Aedes aegypti 5569338 – Actin-related protein 2/3 complex subunit

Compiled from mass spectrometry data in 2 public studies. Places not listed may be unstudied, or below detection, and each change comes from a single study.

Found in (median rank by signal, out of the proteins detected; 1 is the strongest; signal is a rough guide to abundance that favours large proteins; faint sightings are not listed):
Aag-2 cells | rank 490 of 1400 (1 study)
Aag-2 cells (Aedes aegypti with Chikungunya virus) | rank 590 of 1300 (1 study)
testis (Aedes aegypti with Wolbachia pipientis) | rank 980 of 2400 (1 study)

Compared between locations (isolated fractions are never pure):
early embryo vs testis — Aedes aegypti — 4.4x lower (n=3)